== ZFAND1, AN1-type zinc finger protein 1 in Homo sapiens [Q8TCF1] ==

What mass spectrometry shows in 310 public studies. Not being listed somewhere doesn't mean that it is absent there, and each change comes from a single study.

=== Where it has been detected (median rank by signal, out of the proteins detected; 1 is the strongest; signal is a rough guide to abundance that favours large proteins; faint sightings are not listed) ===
- skull bone marrow  no. 640 of 4300 (1 study)
- pelvis bone marrow  no. 1000 of 5500 (1 study)
- bone marrow plasma cells  no. 1300 of 3900 (1 study)
- IMR-90 cells  no. 1900 of 7500 (1 study)
- vertebra  no. 1900 of 5700 (1 study)
- skull  no. 1800 of 5100 (1 study)
- KM12C cells  no. 2100 of 6800 (1 study)
- MOLM-13 cells  no. 2200 of 5800 (3 studies, 790 to 3700)
- KG-1 cells  no. 2300 of 6000 (1 study)
- KM12SM cells  no. 2400 of 6700 (1 study)
- HEK293T cells (Homo sapiens with Severe acute respiratory syndrome coronavirus 2)  no. 2200 of 5200 (1 study)
- SK-N-BE(2) cells  no. 2600 of 7600 (1 study)
- OV81.2 cells  no. 2600 of 7200 (1 study)
- germinal vesicle oocytes  no. 2400 of 6000 (1 study)
- umbilical vein endothelial cells  no. 2500 of 6500 (1 study)
- QBI-293 cells  no. 2600 of 7000 (1 study)
- lymphoma cell lines  no. 3000 of 9100 (1 study)
- 2-cell embryo  no. 2500 of 6100 (1 study)
- SK-MEL-2 cells  no. 2600 of 6600 (1 study)
- AML cells  no. 2500 of 6200 (2 studies, 1600 to 3500)
- DU145 cells  no. 2600 of 6200 (2 studies, 2100 to 3000)
- PC-3 cells  no. 2800 of 7200 (6 studies, 1800 to 4900)
- prostate cancer cells  no. 3200 of 9600 (1 study)
- MD55A3 cells  no. 2900 of 7700 (1 study)
- endothelial colony forming cells  no. 3000 of 8300 (1 study)
- luminal progenitor cells  no. 2500 of 5800 (1 study)
- colon cancer cells  no. 2600 of 6100 (1 study)
- RC-K8 cells  no. 3000 of 7800 (1 study)
- melanoma cells  no. 2900 of 7400 (1 study)
- HK-2 cells (Homo sapiens with Severe acute respiratory syndrome coronavirus 2)  no. 2200 of 4300 (1 study)
- mammary epithelial and breast cancer cell lines  no. 2200 of 4300 (1 study)
- vertebra bone marrow  no. 2500 of 5400 (1 study)
- LPS141 cells  no. 2800 of 6600 (1 study)
- HCT116 cells  no. 2700 of 6000 (25 studies, middle half 2300 to 3100)
- SW1463 cells  no. 3300 of 8600 (1 study)
- EBC-1 cells  no. 3000 of 7100 (1 study)
- low-grade serous ovarian carcinoma cell lines  no. 2600 of 5500 (1 study)
- KM12L4a cells  no. 2700 of 5600 (1 study)
- UM-UC-3 cells  no. 2300 of 4100 (2 studies, 1900 to 2700)
- blood  no. 2100 of 3400 (1 study)
- CD34+ hematopoietic stem/progenitor cells  no. 3000 of 7000 (1 study)
- GSC456 glioblastoma stem cells  no. 3000 of 7000 (1 study)
- pericytes (Homo sapiens with Severe acute respiratory syndrome coronavirus 2)  no. 2900 of 6500 (1 study)
- MDA-MB-231 cells  no. 2900 of 6300 (14 studies, middle half 2100 to 3700)
- BeWo b30 cells  no. 2300 of 4000 (1 study)
- RKO cells  no. 3100 of 7100 (4 studies, 1100 to 4200)
- pancreatic cancer cell lines  no. 2200 of 3500 (1 study)
- 22Rv1 cells  no. 2700 of 5200 (5 studies, 1700 to 3400)
- SW480 cells  no. 3100 of 6900 (3 studies, 3000 to 6200)
- Ishikawa cells  no. 2700 of 5400 (2 studies, 2500 to 2900)
- HCC1937 cells  no. 2400 of 4100 (1 study)
- platelets  no. 2200 of 3500 (3 studies, 1900 to 2200)
- EGI-1 cells  no. 2900 of 5800 (1 study)
- SUM159PT cells  no. 2900 of 6000 (2 studies, 2500 to 3400)
- UT-7 cells  no. 2900 of 5900 (1 study)
- pericytes (Homo sapiens with Human immunodeficiency virus 1 with Severe acute respiratory syndrome coronavirus 2)  no. 3100 of 6500 (1 study)
- THP-1 cells  no. 3100 of 6100 (5 studies, 2300 to 4400)
- Caki-1 cells  no. 2300 of 3400 (1 study)
- blood platelets  no. 2500 of 4100 (1 study)
- pelvis  no. 2900 of 5400 (1 study)
- H441 cells  no. 3500 of 7700 (2 studies, 3100 to 3900)
- skin organoid epidermis  no. 3300 of 7100 (1 study)
- OVCAR-8 cells  no. 3200 of 6300 (2 studies, 3000 to 3300)
- PLB-985 cells  no. 3100 of 5900 (1 study)
- OCI-AML3 cells  no. 2900 of 5200 (2 studies, 2800 to 3100)
- A2780 cells  no. 3600 of 7600 (2 studies, 3000 to 4100)
- Jurkat cells  no. 3500 of 7100 (8 studies, middle half 2700 to 4400)
- right atrium  no. 3000 of 5200 (1 study)
- mobilized peripheral blood CD34+ cells  no. 3800 of 8300 (1 study)
- DKFZ-BT40 cells  no. 3100 of 5600 (1 study)
- DAOY cells  no. 3200 of 5900 (2 studies, 3100 to 3200)
- RS4;11 cells  no. 3200 of 5800 (1 study)
- GP2d cells  no. 3400 of 6700 (1 study)
- SW620 cells  no. 3500 of 7000 (2 studies, 3200 to 3700)
- brain endothelial cells  no. 3900 of 8500 (1 study)
- PL-21 cells  no. 3200 of 5700 (1 study)
- lung tumor  no. 3500 of 6800 (2 studies, 3300 to 3700)
- MCF-7 cells  no. 3600 of 7200 (11 studies, middle half 2900 to 4000)
- mesenchymal stem cells  no. 3500 of 6900 (2 studies, 3500 to 3600)
- skin tumor  no. 3400 of 6500 (1 study)
- MV4-11 cells  no. 3600 of 7000 (4 studies, 2300 to 4700)
- Kasumi-1 cells  no. 3300 of 5900 (1 study)
- SK-N-SH cells (Homo sapiens with Severe acute respiratory syndrome coronavirus 2)  no. 3000 of 4600 (1 study)
- aortic endothelial cells  no. 4100 of 8600 (1 study)
- cancer-associated fibroblasts  no. 3600 of 6700 (2 studies, 3200 to 4100)
- HUVEC  no. 4100 of 8500 (3 studies, 3600 to 5200)
- leukemic stem/progenitor cells  no. 3900 of 7800 (1 study)
- WM239A cells  no. 3800 of 7200 (1 study)
- pericytes  no. 3600 of 6500 (1 study)
- KG-1a cells  no. 3500 of 6000 (1 study)
- lung microvascular endothelial cells  no. 3000 of 4600 (1 study)
- induced neurons  no. 3900 of 7600 (3 studies, 2200 to 6400)
- Ramos cells  no. 3000 of 4500 (1 study)
- iPSC-derived neurons  no. 4100 of 8100 (3 studies, 3800 to 4600)
- exocrine pancreas  no. 3700 of 6700 (1 study)
- kidney endothelial cells  no. 4200 of 8500 (1 study)
- A-498 cells  no. 3300 of 5300 (2 studies, 2300 to 4400)
- T cells  no. 3000 of 4400 (1 study)
- SK-MEL-147 cells  no. 4100 of 8000 (1 study)
- MM.1S cells  no. 3800 of 6800 (5 studies, 3400 to 5400)
- HCCLM3 cells  no. 3500 of 5800 (1 study)
- articular chondrocytes  no. 3900 of 7200 (1 study)
- LP-1 cells  no. 4200 of 8100 (1 study)
- T47D cells  no. 3400 of 5300 (2 studies, 2100 to 4700)
- ovarian tumor  no. 4400 of 8900 (1 study)
- colorectal cancer organoids  no. 3700 of 6300 (2 studies, 3500 to 3900)
- glioblastoma  no. 4200 of 8300 (2 studies, 3400 to 5000)
- HL-60 cells  no. 3500 of 5700 (1 study)
- NALM-6 cells  no. 4200 of 8100 (1 study)
- medulloblastoma  no. 4200 of 8200 (1 study)
- HT-29 cells  no. 4200 of 8300 (4 studies, 2700 to 4600)
- HBEC3-KT cells  no. 3200 of 4600 (1 study)
- medulloblastoma tumor  no. 4300 of 8300 (1 study)
- lung endothelial cells  no. 4300 of 8500 (1 study)
- EOL-1 cells  no. 3600 of 5900 (1 study)
- THP-1 macrophages  no. 3500 of 5500 (1 study)
- liver endothelial cells  no. 4300 of 8400 (1 study)
- ovarian clear cell carcinoma cells  no. 3700 of 6100 (1 study)
- kidney tubular epithelial cells  no. 4500 of 9200 (1 study)
- BT-474 cells  no. 4200 of 8000 (2 studies, 2200 to 6200)
- VL-17A cells  no. 3700 of 6100 (1 study)
- OCI-AML5 cells  no. 3700 of 5900 (1 study)
- iPSC-derived neuronal cells  no. 4200 of 7600 (1 study)
- ME-1 cells  no. 3600 of 5800 (1 study)
- MelJuSo cells  no. 3900 of 6700 (1 study)
- K562 cells  no. 4000 of 6900 (9 studies, middle half 3500 to 4600)
- memory T cells  no. 3600 of 5500 (1 study)
- HT-1080 cells  no. 4000 of 6900 (2 studies, 2500 to 5600)
- cardiac endothelial cells  no. 4400 of 8400 (1 study)
- cancer cell lines  no. 4000 of 6900 (2 studies, 3900 to 4200)
- JJN-3 cells  no. 4500 of 8400 (1 study)
- iPSC-derived cardiomyocytes  no. 4500 of 8600 (2 studies, 3600 to 5400)
- LM2 cells  no. 4200 of 7400 (1 study)
- SIG-M5 cells  no. 3700 of 5800 (1 study)
- dermal fibroblasts  no. 4200 of 7500 (2 studies, 4000 to 4500)
- A375 cells  no. 4400 of 8000 (5 studies, 2900 to 5400)
- induced pluripotent stem cells  no. 4400 of 7900 (9 studies, middle half 3600 to 4900)
- HEK293 cells  no. 4100 of 7100 (14 studies, middle half 3200 to 4500)
- lentoid bodies  no. 4600 of 8700 (1 study)
- HepG2 cells  no. 4300 of 7700 (2 studies, 3400 to 5300)
- HEK293T cells  no. 4100 of 7000 (16 studies, middle half 3100 to 5000)
- peripheral blood mononuclear cells  no. 4000 of 6600 (1 study)
- blood outgrowth endothelial cells  no. 4500 of 8300 (1 study)
- NB1 cells  no. 4500 of 8300 (2 studies, 3000 to 6000)
- iPSC-derived myoblasts  no. 3700 of 5700 (1 study)
- SK-MEL-28 cells  no. 5100 of 11000 (1 study)
- MEG-01 cells  no. 4200 of 7300 (2 studies, 3700 to 4800)
- breast tumor  no. 4100 of 6700 (1 study)
- SKM-1 cells  no. 3800 of 6000 (1 study)
- OCI-AML2 cells  no. 3900 of 6100 (1 study)
- Flp-In 293 cells  no. 4400 of 7700 (1 study)
- embryoid bodies  no. 4900 of 9500 (1 study)
- U2OS cells  no. 4400 of 7600 (5 studies, 3700 to 5800)
- colorectal tumor  no. 5000 of 10000 (1 study)
- MIA PaCa-2 cells  no. 4700 of 8600 (1 study)
- JeKo-1 cells  no. 3800 of 5500 (1 study)
- pancreatic tumor  no. 4600 of 8200 (2 studies, 4300 to 4800)
- Merkel cell carcinoma xenograft tumor (Homo sapiens with Mus musculus)  no. 5200 of 11000 (1 study)
- naive T cells  no. 3700 of 5400 (1 study)
- SH-SY5Y cells  no. 4900 of 9400 (3 studies, 3700 to 5600)
- NCI-H2030 cells  no. 4500 of 7900 (1 study)
- PANC-1 cells  no. 4600 of 8200 (2 studies, 3600 to 5600)
- NCI-H1568 cells  no. 4300 of 7200 (1 study)
- transplanted colon organoids  no. 4200 of 6700 (1 study)
- LNCaP cells  no. 4200 of 6600 (3 studies, 4100 to 5900)
- KBM-7 cells  no. 4500 of 7500 (1 study)
- fibroblasts (Homo sapiens with human cytomegalovirus)  no. 4200 of 6600 (1 study)
- 1321N1 cells  no. 5400 of 11000 (1 study)
- SW1990 cells  no. 4400 of 7000 (1 study)
- liver metastasis  no. 4400 of 7000 (1 study)
- BJ-5ta cells  no. 4200 of 6400 (1 study)
- microglia  no. 4500 of 7200 (1 study)
- cerebral organoids  no. 4100 of 6100 (1 study)
- HFFF-TERT fibroblasts (Homo sapiens with human cytomegalovirus)  no. 4000 of 5800 (1 study)
- placenta barrier model  no. 4500 of 7000 (1 study)
- GAMG cells  no. 4500 of 7000 (2 studies, 4300 to 4600)
- LS180 cells  no. 5600 of 11000 (1 study)
- HAP1 cells  no. 4700 of 7600 (5 studies, 3600 to 5800)
- A431 cells  no. 4800 of 7900 (1 study)
- MCF10A cells  no. 5000 of 8400 (2 studies, 4500 to 5500)
- A549 cells (Homo sapiens with Influenza A virus)  no. 4700 of 7300 (2 studies, 3700 to 5600)
- mesangial cells  no. 4500 of 6800 (1 study)
- prefrontal cortex  no. 5100 of 8500 (1 study)
- colon organoids  no. 4800 of 7500 (1 study)
- pancreatic islets  no. 4600 of 6900 (1 study)
- brain microvascular endothelial cells  no. 4500 of 6500 (2 studies, 3700 to 5300)
- NCI-H929 cells  no. 5200 of 8500 (1 study)
- iPSC-derived dopaminergic neurons  no. 5300 of 8800 (1 study)
- BLM cells  no. 5000 of 7700 (1 study)
- BT-549 cells  no. 4700 of 7000 (1 study)
- TIG-3 cells  no. 4600 of 6700 (1 study)
- hESC-derived organoids  no. 4900 of 7200 (1 study)
- Huh7 cells  no. 5200 of 8200 (3 studies, 2700 to 6300)
- pancreatic neuroendocrine neoplasm  no. 4800 of 7000 (1 study)
- HFFF-TERT fibroblasts (Homo sapiens with Human betaherpesvirus 5)  no. 5100 of 7800 (1 study)
- U-87 MG cells  no. 5000 of 7400 (1 study)
- trophectoderm-like cells  no. 5400 of 8600 (1 study)
- A549 cells  no. 5300 of 8000 (7 studies, 4200 to 6500)
- cholangiocytes  no. 5100 of 7500 (1 study)
- embryonic stem cells  no. 5800 of 9000 (3 studies, 4700 to 6300)
- HaCaT cells  no. 5700 of 8400 (1 study)
- HEK293 Flp-In cells  no. 5800 of 8400 (1 study)
- foreskin fibroblasts  no. 6100 of 9000 (1 study)
- iPSC-derived macrophages  no. 6200 of 9100 (1 study)
- PSN1 cells  no. 6200 of 8900 (1 study)
- NCI-H660 cells  no. 6400 of 9500 (1 study)
- MDA-MB-468 cells  no. 6900 of 11000 (1 study)

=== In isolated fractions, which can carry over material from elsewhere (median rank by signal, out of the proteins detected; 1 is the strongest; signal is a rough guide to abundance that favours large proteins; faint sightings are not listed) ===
- IMR-90 cells, insoluble fraction  no. 900 of 7300 (1 study)

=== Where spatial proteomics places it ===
- cytosol  U2OS cells, HEK293 cells, SGBS preadipocytes

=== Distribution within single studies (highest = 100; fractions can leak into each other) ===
- haematopoietic and lymphoid cancer cell lines 100, kidney cancer cell lines 56, pleura cancer cell lines 53, autonomic ganglia cancer cell lines 52, down to central nervous system cancer cell lines 27
- HCC1419 cells 100, HCC1143 cells 78, HCC38 cells 59, MDA-MB-157 cells 58, down to T47D cells 36
- HCC2157 cells 100, HCC1599 cells 90, MDA-MB-231 cells 71, BT-549 cells 57, down to MDA-MB-453 cells 34
- MOLM-13 cells 100, KG-1 cells 92, UT-7 cells 55, OCI-AML3 cells 53, down to SET-2 cells 6
- HLE cells 100, SNU-182 cells 80, HuH-6 cells 73, SNU-387 cells 65, down to HuH-1 cells 30
- LPS141 cells 100, SK-MEL-147 cells 60, SK-MEL-2 cells 55, Jurkat cells 47, down to NCI-H1975 cells 23
- HLE cells 100, SNU-182 cells 80, Huh-6 cells 73, SNU-387 cells 64, down to HuH-1 cells 30
- NOMO-1 cells 100, MOLM-16 cells 75, K562 cells 28

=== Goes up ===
- 22Rv1 prostate cancer cells vs benign RWPE-1 cells, both in MEM [human 22Rv1 prostate cancer cells vs human RWPE-1 benign prostate epithelial cells]: 2.7-fold (n=3)
- A922500 (DGAT1 inhibitor, 72 h) vs untreated [human A375 melanoma cells]: 1.6-fold (n=3)
- EBV infection (7 days) vs uninfected [primary B cells isolated from human peripheral blood and cultured]: 1.4-fold (n=3)
- EBV infection (14 days) vs uninfected [primary B cells isolated from human peripheral blood and cultured]: 1.5-fold (n=3)
- EBV infection (28 days) vs uninfected [primary B cells isolated from human peripheral blood and cultured]: 1.5-fold (n=3)
- TIMMDC1 knockout vs wild type [human HEK293T cells]: 1.5-fold (n=3)
- cysteine-free medium vs complete medium (24 h) [human HEK293T cells]: 1.5-fold (n=4)
- Inflachromene (5 days) vs untreated [proliferative early-passage human IMR90 lung fibroblasts]: 1.6-fold (n=3)
- passage 0 vs day 17 of differentiation [human induced pluripotent stem cells differentiated into keratinocytes in culture]: 1.7-fold (n=5)
- hepatocellular carcinoma tumor vs adjacent non-tumor tissue [liver tissue from patients with hepatocellular carcinoma]: 3.1-fold (n=124)
- tamoxifen-resistant (TAMR) vs parental, both serum-starved and unstimulated [human MCF7 breast cancer cells]: 1.5-fold (n=3)
- palbociclib (7 days) vs DMSO [serum-free culture medium of human MDA-MB-231 breast cancer cells]: 1.3-fold (n=3)
- P3H1 siRNA vs control siRNA [human PANC-1 pancreatic cancer cells]: 2.4-fold (n=3)
- PC3 prostate cancer cells vs benign RWPE-1 cells, both in MEM [human PC3 prostate cancer cells vs human RWPE-1 benign prostate epithelial cells]: 2-fold (n=3)
- retinoic acid (7 days) vs vehicle [human SH-SY5Y neuroblastoma cells]: quantified only in RA 7 d (n=3)
- differentiated vs undifferentiated, wild type [human SH-SY5Y neuroblastoma cells]: 2.5-fold (n=3)
- etoposide-resistant WERI-ETOR vs parental WERI-RB1 [human WERI-RB1 retinoblastoma cells]: 1.8-fold (n=5)

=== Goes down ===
- TGS1 knockdown vs control shRNA [human acute myeloid leukaemia cells]: 1.5-fold (n=3)
- STM METTL3 inhibitor vs DMSO [secreted proteins in conditioned medium of cultured human cells]: 1.6-fold (n=4)
- menadione vs untreated [human DU145 prostate cancer cells]: 1.6-fold (n=4)
- E326K GCase overexpression vs empty vector [human Flp-In T-REx HEK293 cells inducibly expressing V5-FLAG-tagged GCase or empty vector]: 1.4-fold (n=2)
- FLAG-UPF3A overexpression vs wild type [human HEK293 cells]: quantified only in wild type (n=4)
- chronic heat stress 39 °C for 1 day vs 37 °C, wild type [human HEK293T cells]: 1.7-fold (n=3)
- chronic heat stress 39 °C for 4 days vs 37 °C, wild type [human HEK293T cells]: 3.8-fold (n=3)
- chronic heat stress 39 °C for 4 days vs 37 °C, Hsp90α knockout [human HEK293T cells]: 2.5-fold (n=3)
- chronic heat stress 39 °C for 4 days vs 37 °C, Hsp90β knockout [human HEK293T cells]: 2.4-fold (n=3)
- miR-940 overexpression vs control pre-miR transfection [human HT-1080 fibrosarcoma cells]: 1.9-fold (n=4)
- day 3 of neuronal differentiation vs undifferentiated iPSCs [human KOLF2.1J iPSCs differentiated into neurons in culture]: 1.6-fold (n=5)
- day 7 of neuronal differentiation vs undifferentiated iPSCs [human KOLF2.1J iPSCs differentiated into neurons in culture]: 1.8-fold (n=5)
- day 5 vs day 0 of doxycycline-induced NGN3 differentiation [human NGN3-inducible iPSC-derived neurons (NGN3m line) differentiated in culture]: 2.2-fold (n=3)
- day 5 vs day 3 of doxycycline-induced NGN3 differentiation [human NGN3-inducible iPSC-derived neurons (NGN3m line) differentiated in culture]: 1.8-fold (n=3)
- HSV-1 (MOI 1, 5 days) vs mock infection [human iPSC-derived (KOLF2.1J) neurons differentiated for 21 days]: 1.8-fold (n=3)
- day 7 of differentiation vs day 0 iPSCs [human Ff-I01 iPSCs differentiated into hepatocyte-like cells in 2D culture]: 2.5-fold (n=3)
- day 9 of differentiation vs day 0 iPSCs [human Ff-I01 iPSCs differentiated into hepatocyte-like cells in 2D culture]: 2.8-fold (n=3)
- day 11 of differentiation vs day 0 iPSCs [human Ff-I01 iPSCs differentiated into hepatocyte-like cells in 2D culture]: 2.2-fold (n=3)
- day 13 of differentiation vs day 0 iPSCs [human Ff-I01 iPSCs differentiated into hepatocyte-like cells in 2D culture]: 2.1-fold (n=3); this study has 2 more such comparisons
- CDS2 knockout vs control sgRNA [human K562 leukemia cells]: 1.5-fold (n=4)
- MALAT1 knockdown vs negative control [human LM3 hepatocellular carcinoma cells]: quantified only in control (n=3)
- co-culture with neural progenitor cells vs spheroids alone [human MCF-7 breast cancer cells FACS-sorted from 3D spheroids]: 1.9-fold (n=4)
- day 3 vs day 0 of neuronal induction, 2D culture [human ReNcell neural stem cells differentiated into neurons]: 1.5-fold (n=2)
- day 8 vs day 0 of neuronal induction, 2D culture [human ReNcell neural stem cells differentiated into neurons]: 1.8-fold (n=2)
- day 18 vs day 0 of neuronal induction, 2D culture [human ReNcell neural stem cells differentiated into neurons]: 1.8-fold (n=2)
- day 18 vs day 0 of neuronal induction, 3D culture [human ReNcell neural stem cells differentiated into neurons]: 1.8-fold (n=2)
- Semliki Forest virus infection vs mock [human THP-1 cells]: 1.8-fold (n=4)
- temozolomide for 6 days vs untreated [human U251 glioblastoma cells under continuous temozolomide treatment]: 1.7-fold (n=5)

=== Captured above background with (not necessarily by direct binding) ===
- TwinStrep-AMPK alpha1 pull-down vs vector control pull-down [Strep affinity pull-downs from human HEK293T cells]: 4.1-fold (n=3)
- ZFAND1 full-length pull-down vs eDHFR control [Virotrap particle anti-FLAG pull-downs from human HEK293T cells]: quantified only in ZFAND1 full-length (n=3)

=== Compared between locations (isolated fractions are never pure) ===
- nucleus vs cytosol, resting cells [Homo sapiens CD4+ T cells]: 6.2-fold lower (n=3)
- membrane/organelle fraction vs cytosol, resting cells [Homo sapiens CD4+ T cells]: 4.1-fold lower (n=3)

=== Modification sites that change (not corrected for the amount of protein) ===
- K129 acetylation (Q8TCF1): HDAC3 knockout with catalytically inactive HDAC3 vs wild type [human HAP1 cells]: 1.5-fold lower (n=3)